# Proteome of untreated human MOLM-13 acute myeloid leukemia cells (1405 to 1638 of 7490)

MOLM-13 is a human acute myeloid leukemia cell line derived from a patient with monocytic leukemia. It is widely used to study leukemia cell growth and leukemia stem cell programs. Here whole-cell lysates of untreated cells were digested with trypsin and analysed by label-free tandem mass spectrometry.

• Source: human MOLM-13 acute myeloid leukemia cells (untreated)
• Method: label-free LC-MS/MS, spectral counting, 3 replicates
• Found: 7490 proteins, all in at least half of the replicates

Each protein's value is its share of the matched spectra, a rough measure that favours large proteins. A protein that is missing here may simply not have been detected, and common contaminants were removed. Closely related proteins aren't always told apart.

| symbol | accession | protein name | share (ppm) |
| --- | --- | --- | --- |
| NME1 | P15531 | Nucleoside diphosphate kinase A | 160 |
| RPS4Y1 | P22090 | Small ribosomal subunit protein eS4, Y isoform 1 | 160 |
| BCAT2 | O15382 | Branched-chain-amino-acid aminotransferase, mitochondrial | 160 |
| TUBA1C | Q9BQE3 | Tubulin alpha-1C chain | 160 |
| EIF2B5 | Q13144 | Translation initiation factor eIF2B subunit epsilon | 160 |
| MAP2K2 | P36507 | Dual specificity mitogen-activated protein kinase kinase 2 | 160 |
| AP3B1 | O00203 | AP-3 complex subunit beta-1 | 160 |
| RBM10 | P98175 | RNA-binding protein 10 | 160 |
| EMC1 | Q8N766 | ER membrane protein complex subunit 1 | 160 |
| LACTB2 | Q53H82 | Endoribonuclease LACTB2 | 160 |
| WDR12 | Q9GZL7 | Ribosome biogenesis protein WDR12 | 160 |
| SNX1 | Q13596 | Sorting nexin-1 | 160 |
| TOMM34 | Q15785 | Mitochondrial import receptor subunit TOM34 | 160 |
| RFC4 | P35249 | Replication factor C subunit 4 | 160 |
| MRE11 | P49959 | Double-strand break repair protein MRE11 | 160 |
| M6PR | P20645 | Cation-dependent mannose-6-phosphate receptor | 160 |
| IQGAP2 | Q13576 | Ras GTPase-activating-like protein IQGAP2 | 160 |
| UCK2 | Q9BZX2 | Uridine-cytidine kinase 2 | 160 |
| TXNDC12 | O95881 | Thioredoxin domain-containing protein 12 | 160 |
| ACO1 | P21399 | Cytoplasmic aconitate hydratase | 160 |
| CHMP5 | Q9NZZ3 | Charged multivesicular body protein 5 | 160 |
| COL6A6 | A6NMZ7 | Collagen alpha-6(VI) chain | 160 |
| C8orf33 | Q9H7E9 | UPF0488 protein C8orf33 | 160 |
| VPS26A | O75436 | Vacuolar protein sorting-associated protein 26A | 160 |
| THOC6 | Q86W42 | THO complex subunit 6 | 160 |
| NP_001189414.1 | NP_001189414.1 | HSPE1-MOB4 protein | 160 |
| NOL10 | Q9BSC4 | Nucleolar protein 10 | 150 |
| ASH2L | Q9UBL3 | Set1/Ash2 histone methyltransferase complex subunit ASH2 | 150 |
| STOM | P27105 | Stomatin | 150 |
| TSNAX | Q99598 | Translin-associated protein X | 150 |
| ARHGAP17 | Q68EM7 | Rho GTPase-activating protein 17 | 150 |
| PHF3 | Q92576 | PHD finger protein 3 | 150 |
| TXNL1 | O43396 | Thioredoxin-like protein 1 | 150 |
| ACAA2 | P42765 | 3-ketoacyl-CoA thiolase, mitochondrial | 150 |
| SURF4 | O15260 | Surfeit locus protein 4 | 150 |
| PFDN5 | Q99471 | Prefoldin subunit 5 | 150 |
| HSD17B12 | Q53GQ0 | Very-long-chain 3-oxoacyl-CoA reductase | 150 |
| TATDN1 | Q6P1N9 | Deoxyribonuclease TATDN1 | 150 |
| RPL7L1 | Q6DKI1 | Ribosomal protein uL30-like | 150 |
| UROD | P06132 | Uroporphyrinogen decarboxylase | 150 |
| PEA15 | Q15121 | Astrocytic phosphoprotein PEA-15 | 150 |
| SNX27 | Q96L92 | Sorting nexin-27 | 150 |
| NHERF1 | O14745 | Na(+)/H(+) exchange regulatory cofactor NHE-RF1 | 150 |
| LRRC58 | Q96CX6 | Leucine-rich repeat-containing protein 58 | 150 |
| RBM19 | Q9Y4C8 | Probable RNA-binding protein 19 | 150 |
| CNPY2 | Q9Y2B0 | Protein canopy homolog 2 | 150 |
| AIMP2 | Q13155 | Aminoacyl tRNA synthase complex-interacting multifunctional protein 2 | 150 |
| RPL32 | P62910 | Large ribosomal subunit protein eL32 | 150 |
| BPNT1 | O95861 | 3'(2'),5'-bisphosphate nucleotidase 1 | 150 |
| RPE | Q96AT9 | Ribulose-phosphate 3-epimerase | 150 |
| IK | Q13123 | Protein Red | 150 |
| LNPEP | Q9UIQ6 | Leucyl-cystinyl aminopeptidase | 150 |
| TRA2B | P62995 | Transformer-2 protein homolog beta | 150 |
| SACM1L | Q9NTJ5 | Phosphatidylinositol-3-phosphatase SAC1 | 150 |
| DDX47 | Q9H0S4 | Probable ATP-dependent RNA helicase DDX47 | 150 |
| RNASEH2B | Q5TBB1 | Ribonuclease H2 subunit B | 150 |
| SRSF10 | O75494 | Serine/arginine-rich splicing factor 10 | 150 |
| VIRMA | Q69YN4 | Protein virilizer homolog | 150 |
| SMARCB1 | Q12824 | SWI/SNF-related matrix-associated actin-dependent regulator of chromatin subfamily B member 1 | 150 |
| ATP5MG | O75964 | ATP synthase F(0) complex subunit g, mitochondrial | 150 |
| NRDC | O43847 | Nardilysin | 150 |
| TSR1 | Q2NL82 | Pre-rRNA-processing protein TSR1 homolog | 150 |
| GNL1 | P36915 | Guanine nucleotide-binding protein-like 1 | 150 |
| USP39 | Q53GS9 | Ubiquitin carboxyl-terminal hydrolase 39 | 150 |
| SDCBP | O00560 | Syntenin-1 | 150 |
| ARHGEF18 | Q6ZSZ5 | Rho guanine nucleotide exchange factor 18 | 150 |
| WDR43 | Q15061 | WD repeat-containing protein 43 | 150 |
| CTSS | P25774 | Cathepsin S | 150 |
| GOLGB1 | Q14789 | Golgin subfamily B member 1 | 150 |
| GLRX | P35754 | Glutaredoxin-1 | 150 |
| LARP4B | Q92615 | La-related protein 4B | 150 |
| CDK5RAP3 | Q96JB5 | CDK5 regulatory subunit-associated protein 3 | 150 |
| AKR7A3 | O95154 | Aldo-keto reductase family 7 member A3 | 150 |
| TARBP1 | Q13395 | tRNA (guanosine(18)-2'-O)-methyltransferase TARBP1 | 150 |
| ISOC2 | Q96AB3 | Isochorismatase domain-containing protein 2 | 150 |
| UNC13D | Q70J99 | Protein unc-13 homolog D | 150 |
| BUD31 | P41223 | Protein BUD31 homolog | 150 |
| OGFR | Q9NZT2 | Opioid growth factor receptor | 150 |
| RPL27A | P46776 | Large ribosomal subunit protein uL15 | 150 |
| FERMT3 | Q86UX7 | Fermitin family homolog 3 | 150 |
| LBR | Q14739 | Delta(14)-sterol reductase LBR | 150 |
| MTA1 | Q13330 | Metastasis-associated protein MTA1 | 150 |
| ATP6V1C1 | P21283 | V-type proton ATPase subunit C 1 | 150 |
| ATG7 | O95352 | Ubiquitin-like modifier-activating enzyme ATG7 | 150 |
| NDUFA13 | Q9P0J0 | NADH dehydrogenase [ubiquinone] 1 alpha subcomplex subunit 13 | 150 |
| SKIC8 | Q9GZS3 | Superkiller complex protein 8 | 150 |
| PML | P29590 | Protein PML | 150 |
| DPY30 | Q9C005 | Protein dpy-30 homolog | 150 |
| UGP2 | Q16851 | UTP--glucose-1-phosphate uridylyltransferase | 150 |
| WASHC4 | Q2M389 | WASH complex subunit 4 | 150 |
| NDUFA10 | O95299 | NADH dehydrogenase [ubiquinone] 1 alpha subcomplex subunit 10, mitochondrial | 150 |
| PPP2CA | P67775 | Serine/threonine-protein phosphatase 2A catalytic subunit alpha isoform | 150 |
| RMDN1 | Q96DB5 | Regulator of microtubule dynamics protein 1 | 150 |
| LAS1L | Q9Y4W2 | Ribosomal biogenesis protein LAS1L | 150 |
| SRI | P30626 | Sorcin | 150 |
| AGL | P35573 | Glycogen debranching enzyme | 150 |
| GRSF1 | Q12849 | G-rich sequence factor 1 | 150 |
| SIN3A | Q96ST3 | Paired amphipathic helix protein Sin3a | 150 |
| ATP1B3 | P54709 | Sodium/potassium-transporting ATPase subunit beta-3 | 150 |
| SH3GL1 | Q99961 | Endophilin-A2 | 150 |
| ANKFY1 | Q9P2R3 | Rabankyrin-5 | 150 |
| PRDX4 | Q13162 | Peroxiredoxin-4 | 150 |
| PRKAR1A | P10644 | cAMP-dependent protein kinase type I-alpha regulatory subunit | 150 |
| GPD2 | P43304 | Glycerol-3-phosphate dehydrogenase, mitochondrial | 150 |
| EBNA1BP2 | Q99848 | Probable rRNA-processing protein EBP2 | 150 |
| STT3B | Q8TCJ2 | Dolichyl-diphosphooligosaccharide--protein glycosyltransferase subunit STT3B | 150 |
| MIPEP | Q99797 | Mitochondrial intermediate peptidase | 150 |
| NOC3L | Q8WTT2 | Nucleolar complex protein 3 homolog | 150 |
| CWC27 | Q6UX04 | Spliceosome-associated protein CWC27 homolog | 150 |
| ZC3H18 | Q86VM9 | Zinc finger CCCH domain-containing protein 18 | 150 |
| ARHGEF7 | Q14155 | Rho guanine nucleotide exchange factor 7 | 150 |
| POLR1B | Q9H9Y6 | DNA-directed RNA polymerase I subunit RPA2 | 150 |
| RAC1 | P63000 | Ras-related C3 botulinum toxin substrate 1 | 140 |
| PRPS2 | P11908 | Ribose-phosphate pyrophosphokinase 2 | 140 |
| RTRAF | Q9Y224 | RNA transcription, translation and transport factor protein | 140 |
| ECI1 | P42126 | Enoyl-CoA delta isomerase 1, mitochondrial | 140 |
| CPOX | P36551 | Oxygen-dependent coproporphyrinogen-III oxidase, mitochondrial | 140 |
| FKBP15 | Q5T1M5 | FK506-binding protein 15 | 140 |
| CLPB | Q9H078 | Mitochondrial disaggregase | 140 |
| SEC22B | O75396 | Vesicle-trafficking protein SEC22b | 140 |
| BAX | Q07812 | Apoptosis regulator BAX | 140 |
| PARN | O95453 | Poly(A)-specific ribonuclease PARN | 140 |
| SAFB2 | Q14151 | Scaffold attachment factor B2 | 140 |
| DTYMK | P23919 | Thymidylate kinase | 140 |
| RRP9 | O43818 | U3 small nucleolar RNA-interacting protein 2 | 140 |
| H3-3A | P84243 | Histone H3.3 | 140 |
| ANXA6 | P08133 | Annexin A6 | 140 |
| SNRPD3 | P62318 | Small nuclear ribonucleoprotein Sm D3 | 140 |
| COPZ1 | P61923 | Coatomer subunit zeta-1 | 140 |
| HSPA14 | Q0VDF9 | Heat shock 70 kDa protein 14 | 140 |
| NHP2 | Q9NX24 | H/ACA ribonucleoprotein complex subunit 2 | 140 |
| SH3BP1 | Q9Y3L3 | SH3 domain-binding protein 1 | 140 |
| EXOSC6 | Q5RKV6 | Exosome complex component MTR3 | 140 |
| DDX19A | Q9NUU7 | ATP-dependent RNA helicase DDX19A | 140 |
| RAB1A | P62820 | Ras-related protein Rab-1A | 140 |
| ELOB | Q15370 | Elongin-B | 140 |
| CHAMP1 | Q96JM3 | Chromosome alignment-maintaining phosphoprotein 1 | 140 |
| COASY | Q13057 | Bifunctional coenzyme A synthase | 140 |
| CDC40 | O60508 | Pre-mRNA-processing factor 17 | 140 |
| PFDN6 | O15212 | Prefoldin subunit 6 | 140 |
| FIS1 | Q9Y3D6 | Mitochondrial fission 1 protein | 140 |
| ARAP1 | Q96P48 | Arf-GAP with Rho-GAP domain, ANK repeat and PH domain-containing protein 1 | 140 |
| SPR | P35270 | Sepiapterin reductase | 140 |
| HIBADH | P31937 | 3-hydroxyisobutyrate dehydrogenase, mitochondrial | 140 |
| CSTB | P04080 | Cystatin-B | 140 |
| KPNA4 | O00629 | Importin subunit alpha-3 | 140 |
| DHCR24 | Q15392 | Delta(24)-sterol reductase | 140 |
| NUFIP2 | Q7Z417 | FMR1-interacting protein NUFIP2 | 140 |
| WDHD1 | O75717 | WD repeat and HMG-box DNA-binding protein 1 | 140 |
| WDR33 | Q9C0J8 | pre-mRNA 3' end processing protein WDR33 | 140 |
| GNB2 | P62879 | Guanine nucleotide-binding protein G(I)/G(S)/G(T) subunit beta-2 | 140 |
| NCSTN | Q92542 | Nicastrin | 140 |
| SEC13 | P55735 | Protein SEC13 homolog | 140 |
| RSU1 | Q15404 | Ras suppressor protein 1 | 140 |
| CUL3 | Q13618 | Cullin-3 | 140 |
| ITPA | Q9BY32 | Inosine triphosphate pyrophosphatase | 140 |
| ITGA5 | P08648 | Integrin alpha-5 | 140 |
| NOC4L | Q9BVI4 | Nucleolar complex protein 4 homolog | 140 |
| MAK16 | Q9BXY0 | Protein MAK16 homolog | 140 |
| OCIAD1 | Q9NX40 | OCIA domain-containing protein 1 | 140 |
| RAE1 | P78406 | mRNA export factor RAE1 | 140 |
| CBX1 | P83916 | Chromobox protein homolog 1 | 140 |
| FNBP1 | Q96RU3 | Formin-binding protein 1 | 140 |
| CSNK2B | P67870 | Casein kinase II subunit beta | 140 |
| CRNKL1 | Q9BZJ0 | Crooked neck-like protein 1 | 140 |
| POLE3 | Q9NRF9 | DNA polymerase epsilon subunit 3 | 140 |
| COPS3 | Q9UNS2 | COP9 signalosome complex subunit 3 | 140 |
| PCNP | Q8WW12 | PEST proteolytic signal-containing nuclear protein | 140 |
| PPP1R27 | Q86WC6 | Protein phosphatase 1 regulatory subunit 27 | 140 |
| BRD4 | O60885 | Bromodomain-containing protein 4 | 140 |
| DNAJA3 | Q96EY1 | DnaJ homolog subfamily A member 3, mitochondrial | 140 |
| NPM3 | O75607 | Nucleoplasmin-3 | 140 |
| BIN2 | Q9UBW5 | Bridging integrator 2 | 140 |
| MRC2 | Q9UBG0 | C-type mannose receptor 2 | 140 |
| FNTA | P49354 | Protein farnesyltransferase/geranylgeranyltransferase type-1 subunit alpha | 140 |
| DDX20 | Q9UHI6 | Probable ATP-dependent RNA helicase DDX20 | 140 |
| ADNP | Q9H2P0 | Activity-dependent neuroprotector homeobox protein | 140 |
| MCTS1 | Q9ULC4 | Malignant T-cell-amplified sequence 1 | 140 |
| ENOPH1 | Q9UHY7 | Enolase-phosphatase E1 | 140 |
| PBDC1 | Q9BVG4 | Protein PBDC1 | 140 |
| CSNK2A2 | P19784 | Casein kinase II subunit alpha' | 140 |
| RAP1A | P62834 | Ras-related protein Rap-1A | 140 |
| CDC73 | Q6P1J9 | Parafibromin | 140 |
| GRHPR | Q9UBQ7 | Glyoxylate reductase/hydroxypyruvate reductase | 140 |
| ZC3H14 | Q6PJT7 | Zinc finger CCCH domain-containing protein 14 | 140 |
| DHPS | P49366 | Deoxyhypusine synthase | 140 |
| THYN1 | Q9P016 | Thymocyte nuclear protein 1 | 130 |
| NAA10 | P41227 | N-alpha-acetyltransferase 10 | 130 |
| CTSG | P08311 | Cathepsin G | 130 |
| TBC1D15 | Q8TC07 | TBC1 domain family member 15 | 130 |
| AFG2B | Q9BVQ7 | ATPase family gene 2 protein homolog B | 130 |
| GLYR1 | Q49A26 | Cytokine-like nuclear factor N-PAC | 130 |
| POLA1 | P09884 | DNA polymerase alpha catalytic subunit | 130 |
| RFC1 | P35251 | Replication factor C subunit 1 | 130 |
| PPP1R10 | Q96QC0 | Serine/threonine-protein phosphatase 1 regulatory subunit 10 | 130 |
| SAMM50 | Q9Y512 | Sorting and assembly machinery component 50 homolog | 130 |
| LRCH4 | O75427 | Leucine-rich repeat and calponin homology domain-containing protein 4 | 130 |
| CHORDC1 | Q9UHD1 | Cysteine and histidine-rich domain-containing protein 1 | 130 |
| TST | Q16762 | Thiosulfate sulfurtransferase | 130 |
| AATF | Q9NY61 | Protein AATF | 130 |
| BOD1L1 | Q8NFC6 | Biorientation of chromosomes in cell division protein 1-like 1 | 130 |
| HYPK | Q9NX55 | Huntingtin-interacting protein K | 130 |
| SKIC3 | Q6PGP7 | Superkiller complex protein 3 | 130 |
| EIF2B3 | Q9NR50 | Translation initiation factor eIF2B subunit gamma | 130 |
| CIRBP | Q14011 | Cold-inducible RNA-binding protein | 130 |
| SEC24D | O94855 | Protein transport protein Sec24D | 130 |
| NUDT5 | Q9UKK9 | ADP-sugar pyrophosphatase | 130 |
| PPIL4 | Q8WUA2 | Peptidyl-prolyl cis-trans isomerase-like 4 | 130 |
| PHPT1 | Q9NRX4 | 14 kDa phosphohistidine phosphatase | 130 |
| RBM15 | Q96T37 | RNA-binding protein 15 | 130 |
| EXOSC2 | Q13868 | Exosome complex component RRP4 | 130 |
| PDCD10 | Q9BUL8 | Programmed cell death protein 10 | 130 |
| GADD45GIP1 | Q8TAE8 | Large ribosomal subunit protein mL64 | 130 |
| PLOD3 | O60568 | Multifunctional procollagen lysine hydroxylase and glycosyltransferase LH3 | 130 |
| EHD4 | Q9H223 | EH domain-containing protein 4 | 130 |
| HCK | P08631 | Tyrosine-protein kinase HCK | 130 |
| GOLGA3 | Q08378 | Golgin subfamily A member 3 | 130 |
| GGA2 | Q9UJY4 | ADP-ribosylation factor-binding protein GGA2 | 130 |
| LRRC8C | Q8TDW0 | Volume-regulated anion channel subunit LRRC8C | 130 |
| CTDSPL2 | Q05D32 | CTD small phosphatase-like protein 2 | 130 |
| FGL2 | Q14314 | Fibroleukin | 130 |
| PITPNB | P48739 | Phosphatidylinositol transfer protein beta isoform | 130 |
| PPIE | Q9UNP9 | Peptidyl-prolyl cis-trans isomerase E | 130 |
| NOP16 | Q9Y3C1 | Nucleolar protein 16 | 130 |
| ELOC | Q15369 | Elongin-C | 130 |
| RPS27 | P42677 | Small ribosomal subunit protein eS27 | 130 |
| GORASP2 | Q9H8Y8 | Golgi reassembly-stacking protein 2 | 130 |
| NOP9 | Q86U38 | Nucleolar protein 9 | 130 |
| DUSP3 | P51452 | Dual specificity protein phosphatase 3 | 130 |
| SCCPDH | Q8NBX0 | Saccharopine dehydrogenase-like oxidoreductase | 130 |
| ALDH1L2 | Q3SY69 | Mitochondrial 10-formyltetrahydrofolate dehydrogenase | 130 |
| PAFAH1B3 | Q15102 | Platelet-activating factor acetylhydrolase IB subunit alpha1 | 130 |
| TBCB | Q99426 | Tubulin-folding cofactor B | 130 |
| RANBP3 | Q9H6Z4 | Ran-binding protein 3 | 130 |